## LYRM4 LYR motif-containing protein 4, Homo sapiens (entries 1 to 196 of 393)

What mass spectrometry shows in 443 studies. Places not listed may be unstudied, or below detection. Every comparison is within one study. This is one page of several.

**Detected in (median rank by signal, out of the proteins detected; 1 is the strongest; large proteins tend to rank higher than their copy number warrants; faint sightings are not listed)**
  2-cell embryo	no. 720 of 6100 (1 study)
  blastocyst	no. 760 of 5800 (1 study)
  HEK293 Flp-In cells	no. 1100 of 8400 (1 study)
  germinal vesicle oocytes	no. 960 of 6000 (1 study)
  SK-N-BE(2) cells	no. 1100 of 7600 (1 study)
  Flp-In 293 cells	no. 1200 of 7700 (1 study)
  frontal cortex	no. 1200 of 4100 (3 studies, 1100 to 1500)
  sensorimotor cortex	no. 1000 of 3200 (1 study)
  VL-17A cells	no. 1500 of 6100 (1 study)
  middle temporal gyrus	no. 1100 of 3200 (1 study)
  osteosarcoma cells	no. 1800 of 7100 (1 study)
  iPSC-derived dopaminergic neurons	no. 2000 of 8800 (1 study)
  neurons	no. 1600 of 5800 (1 study)
  temporal artery	no. 1400 of 4200 (1 study)
  occipital artery	no. 1400 of 4200 (1 study)
  skin tumor	no. 1800 of 6500 (1 study)
  double-positive cells	no. 1700 of 5800 (1 study)
  cerebral cortex	no. 1600 of 4600 (4 studies, 1300 to 3200)
  temporal cortex	no. 1700 of 5300 (1 study)
  rectal cancer	no. 1500 of 4000 (1 study)
  induced hepatocytes	no. 1800 of 5900 (1 study)
  prefrontal cortex	no. 2200 of 8500 (1 study)
  temporal lobe	no. 1500 of 3800 (1 study)
  interventricular septum	no. 1800 of 5400 (1 study)
  HSC-6 cells	no. 1400 of 3200 (1 study)
  HCC1937 cells	no. 1500 of 4100 (1 study)
  left atrium	no. 1800 of 5300 (1 study)
  right atrium	no. 1800 of 5200 (2 studies, 1500 to 2100)
  PEO1 cells	no. 1900 of 6300 (1 study)
  parietal cortex	no. 1500 of 3700 (1 study)
  medulloblastoma	no. 2200 of 8200 (1 study)
  occipital cortex	no. 1500 of 3800 (1 study)
  medulloblastoma tumor	no. 2300 of 8300 (1 study)
  bone marrow mesenchymal stem cells	no. 2100 of 7100 (1 study)
  sperm	no. 1700 of 4500 (4 studies, 300 to 2500)
  SCC-25 cells	no. 1500 of 3300 (1 study)
  telencephalic organoids	no. 2000 of 5900 (1 study)
  skin fibroblasts	no. 2200 of 7300 (2 studies, 1900 to 2600)
  entorhinal cortex	no. 1800 of 4800 (1 study)
  Purkinje cells	no. 1500 of 3400 (1 study)
  giant cell tumor of bone cells	no. 2200 of 7000 (1 study)
  heart left ventricle	no. 2200 of 6800 (2 studies, 2000 to 2400)
  limbal epithelial stem cells	no. 1800 of 4100 (1 study)
  craniopharyngioma	no. 1700 of 3600 (1 study)
  left ventricle	no. 2000 of 5000 (5 studies, 1500 to 3900)
  medulla oblongata	no. 1500 of 2900 (1 study)
  colon cancer cells	no. 2200 of 6100 (1 study)
  iPSC-derived astrocytes	no. 2200 of 6000 (2 studies, 1700 to 2800)
  soleus muscle	no. 2200 of 5800 (1 study)
  myocardium	no. 1500 of 2800 (1 study)
  anterior lens capsule	no. 2200 of 5500 (1 study)
  IMR-90 cells	no. 2500 of 7500 (1 study)
  A431 cells	no. 2700 of 7900 (3 studies, 1600 to 3700)
  MDA-MB-415 cells	no. 1900 of 4000 (1 study)
  left atrial appendage	no. 1400 of 2200 (1 study)
  hepatocytes	no. 2000 of 4500 (5 studies, 1700 to 2600)
  prostate tumor orthograft (Homo sapiens with Mus musculus)	no. 1600 of 2700 (1 study)
  jejunal enterocytes	no. 2400 of 6200 (1 study)
  A549-ACE2 cells (Homo sapiens with Severe acute respiratory syndrome coronavirus 2)	no. 2400 of 6300 (1 study)
  DAOY cells	no. 2600 of 7000 (1 study)
  kidney	no. 2100 of 4500 (1 study)
  osteoblasts	no. 2600 of 7100 (1 study)
  perirhinal cortex	no. 2200 of 4900 (1 study)
  Huh7 cells (Homo sapiens with SARS coronavirus)	no. 2500 of 6500 (1 study)
  A549-ACE2 cells	no. 2500 of 6300 (1 study)
  heart	no. 2100 of 4300 (2 studies, 1200 to 2900)
  OV231 cells	no. 2700 of 7200 (1 study)
  microglia	no. 2700 of 7200 (1 study)
  skin organoid epidermis	no. 2600 of 7100 (1 study)
  Caco-2 cells	no. 2300 of 5200 (3 studies, 1600 to 4700)
  SK-N-SH cells (Homo sapiens with Severe acute respiratory syndrome coronavirus 2)	no. 2200 of 4600 (1 study)
  endometrium	no. 2000 of 4000 (1 study)
  mammary epithelial and breast cancer cell lines	no. 2100 of 4300 (1 study)
  CA1 region of hippocampus	no. 2300 of 5300 (1 study)
  kidney tubules	no. 2200 of 5000 (1 study)
  MV4-11 cells	no. 2700 of 7000 (4 studies, 1000 to 3600)
  substantia nigra	no. 2300 of 5000 (2 studies, 1800 to 2800)
  peripheral blood mononuclear cells	no. 2600 of 6600 (1 study)
  mobilized peripheral blood CD34+ cells	no. 2900 of 8300 (1 study)
  Huh7 cells (Homo sapiens with MERS coronavirus)	no. 2700 of 6900 (1 study)
  hippocampus	no. 2200 of 4800 (3 studies, 2100 to 2800)
  HepG2 cells	no. 2800 of 7400 (14 studies, middle half 2300 to 3800)
  AML cells	no. 2600 of 6300 (2 studies, 2300 to 3000)
  astrocytes (Homo sapiens with Human immunodeficiency virus 1 with Severe acute respiratory syndrome coronavirus 2)	no. 2500 of 5600 (1 study)
  Caco-2 cells (Homo sapiens with Severe acute respiratory syndrome coronavirus 2)	no. 2300 of 4700 (2 studies, 2000 to 2600)
  bone marrow plasma cells	no. 2100 of 3900 (1 study)
  HepaRG cells	no. 1700 of 2400 (1 study)
  kidney tubulointerstitium	no. 2900 of 6800 (1 study)
  SW1463 cells	no. 3200 of 8600 (1 study)
  Huh7 cells	no. 3000 of 7500 (8 studies, middle half 2800 to 4000)
  leukemic stem/progenitor cells	no. 3100 of 7800 (1 study)
  Ishikawa cells	no. 2900 of 6800 (1 study)
  C3A cells	no. 2100 of 3400 (1 study)
  BE(2)-C cells	no. 3100 of 7400 (1 study)
  KM12C cells	no. 2900 of 6800 (1 study)
  astrocytes (Homo sapiens with Severe acute respiratory syndrome coronavirus 2)	no. 2700 of 5600 (1 study)
  left ventricle myocardium	no. 1900 of 2800 (1 study)
  astrocytes	no. 2700 of 5600 (1 study)
  hepatocyte spheroids	no. 2000 of 3200 (1 study)
  KM12 cells	no. 2400 of 4300 (1 study)
  SK-MEL-28 cells	no. 3100 of 7000 (2 studies, 1700 to 4400)
  MCF10A cells	no. 3100 of 7300 (4 studies, 2400 to 4100)
  N/TERT-1 keratinocytes	no. 3100 of 6900 (1 study)
  Hs 578T cells	no. 2800 of 5500 (1 study)
  pancreatic cancer cell lines	no. 2200 of 3500 (1 study)
  Huh7 cells (Homo sapiens with Severe acute respiratory syndrome coronavirus 2)	no. 2900 of 5900 (2 studies, 2600 to 3100)
  pancreatic islets	no. 3100 of 6900 (1 study)
  SW620 cells	no. 3100 of 6800 (3 studies, 3000 to 4000)
  H1299 cells	no. 3300 of 7500 (2 studies, 2300 to 4300)
  jejunal enteroids	no. 3100 of 6700 (1 study)
  brain	no. 2700 of 5100 (3 studies, 1500 to 4200)
  HT-1080 cells	no. 3400 of 8200 (3 studies, 1600 to 4600)
  monocyte-derived macrophages	no. 2900 of 5800 (3 studies, 2500 to 3200)
  PC-3 cells	no. 3300 of 7500 (4 studies, 2500 to 4600)
  H460 cells	no. 3100 of 6500 (1 study)
  293T cells	no. 3300 of 7600 (1 study)
  imBMEP-A cells	no. 2300 of 3500 (1 study)
  iPSC-derived midbrain dopaminergic neurons	no. 3200 of 6800 (2 studies, 2300 to 4100)
  HAP1 cells	no. 3300 of 7200 (7 studies, 1400 to 4500)
  CD4+ T cells	no. 3400 of 7700 (1 study)
  Kasumi-1 cells	no. 2600 of 4500 (1 study)
  neutrophils	no. 2400 of 3800 (2 studies, 1600 to 3300)
  lymphoma cell lines	no. 3800 of 9100 (1 study)
  kidney cortex	no. 3100 of 6200 (1 study)
  granulosa cells	no. 2300 of 3400 (1 study)
  CuFi-5 cells	no. 2400 of 3700 (1 study)
  patient-derived tumoroids	no. 3200 of 6600 (1 study)
  MOLM-13 cells	no. 3200 of 6600 (2 studies, 740 to 5700)
  293T cells (Homo sapiens with Severe acute respiratory syndrome coronavirus 2)	no. 3500 of 7600 (1 study)
  A375 cells	no. 3500 of 8000 (3 studies, 2600 to 4300)
  HL-60 cells	no. 2900 of 5400 (3 studies, 680 to 3900)
  1321N1 cells	no. 4200 of 11000 (1 study)
  SW480 cells	no. 3600 of 8200 (4 studies, 1600 to 5600)
  OVSAHO cells	no. 2800 of 5000 (1 study)
  cultured cancer cells	no. 3700 of 8300 (1 study)
  KYSE-270 cells	no. 3700 of 8300 (1 study)
  liver	no. 3100 of 6000 (7 studies, 2100 to 4600)
  cultured adipocytes	no. 3100 of 6000 (1 study)
  prostate cancer cells	no. 4000 of 9600 (1 study)
  CHME3 cells	no. 2500 of 3800 (1 study)
  MDA-MB-468 cells	no. 4200 of 11000 (1 study)
  induced neurons	no. 3800 of 8700 (2 studies, 3200 to 4400)
  KM12SM cells	no. 3400 of 6700 (1 study)
  Merkel cell carcinoma xenograft tumor (Homo sapiens with Mus musculus)	no. 4200 of 11000 (1 study)
  EBC-1 cells	no. 3500 of 7100 (1 study)
  fibroblasts (Homo sapiens with Human betaherpesvirus 5)	no. 3400 of 6900 (1 study)
  MD55A3 cells	no. 3600 of 7700 (1 study)
  RCC4 cells	no. 3300 of 6300 (1 study)
  CD34+ hematopoietic stem/progenitor cells	no. 3500 of 7000 (1 study)
  lung adenocarcinoma cells	no. 3500 of 7100 (2 studies, 1500 to 5500)
  jejunal mucosa	no. 3300 of 6400 (1 study)
  LGG275 astrocytoma cells	no. 3000 of 5300 (1 study)
  pancreatic cancer cells	no. 2600 of 4000 (1 study)
  pericytes (Homo sapiens with Severe acute respiratory syndrome coronavirus 2)	no. 3400 of 6500 (1 study)
  A549 cells (Homo sapiens with Influenza A virus)	no. 3400 of 6600 (2 studies, 3200 to 3600)
  gastric cancer cell lines	no. 3600 of 7500 (1 study)
  low-grade serous ovarian carcinoma cell lines	no. 3100 of 5500 (1 study)
  premotor cortex	no. 2600 of 3700 (1 study)
  MCF-7 cells	no. 3700 of 7600 (10 studies, middle half 2000 to 4200)
  testis	no. 3200 of 5700 (1 study)
  cardiac organoids	no. 3400 of 6600 (1 study)
  OVCAR-3 cells	no. 3900 of 8700 (2 studies, 3600 to 4300)
  MIA PaCa-2 cells	no. 3500 of 6800 (3 studies, 2800 to 4000)
  breast tumor	no. 2900 of 4700 (2 studies, 2500 to 3400)
  adrenal gland	no. 3500 of 6900 (2 studies, 2200 to 4900)
  hepatic stellate cells	no. 3400 of 6400 (1 study)
  Jurkat cells	no. 3700 of 7500 (5 studies, 1300 to 6200)
  memory T cells	no. 3200 of 5500 (1 study)
  MOLT-4 cells	no. 3300 of 6100 (1 study)
  HBEC3-KT cells	no. 2900 of 4600 (1 study)
  brain microvascular endothelial cells	no. 3100 of 5300 (1 study)
  TT cells	no. 3900 of 8100 (1 study)
  choroid plexus organoids	no. 3400 of 6300 (1 study)
  T cells	no. 3100 of 5100 (1 study)
  lung	no. 4100 of 8800 (3 studies, 4000 to 5500)
  NCI-H1975 cells	no. 3900 of 7900 (1 study)
  trophectoderm-like cells	no. 4000 of 8600 (1 study)
  HFF-1 cells	no. 3500 of 6500 (2 studies, 2500 to 4600)
  proximal tubular epithelial cells	no. 3500 of 6400 (1 study)
  A549 cells	no. 3900 of 7700 (10 studies, middle half 2900 to 5100)
  HT-29 cells	no. 4000 of 8300 (4 studies, 1400 to 5100)
  KURAMOCHI cells	no. 3100 of 5100 (1 study)
  pericytes (Homo sapiens with Human immunodeficiency virus 1 with Severe acute respiratory syndrome coronavirus 2)	no. 3600 of 6500 (1 study)
  bronchoalveolar lavage fluid	no. 3000 of 4600 (1 study)
  skull bone marrow	no. 2900 of 4300 (1 study)
  H441 cells	no. 3900 of 7700 (2 studies, 3500 to 4300)
  pericytes	no. 3600 of 6500 (1 study)
  WM239A cells	no. 3700 of 7200 (1 study)
  JHOC-5 cells	no. 3700 of 6900 (2 studies, 3000 to 4300)
  neural progenitor cells	no. 3600 of 6700 (2 studies, 2000 to 5300)
  HEK293T cells	no. 3800 of 7300 (12 studies, middle half 3200 to 4900)
  T47D cells	no. 3300 of 5300 (4 studies, 1600 to 3900)
  CD4+CCR6+ T cells	no. 3200 of 5000 (1 study)
  cancer cell lines	no. 3800 of 6900 (2 studies, 3100 to 4400)
  fibroblasts	no. 3900 of 7300 (3 studies, 2400 to 4900)
  MCF7 and T47D cells	no. 3900 of 7400 (1 study)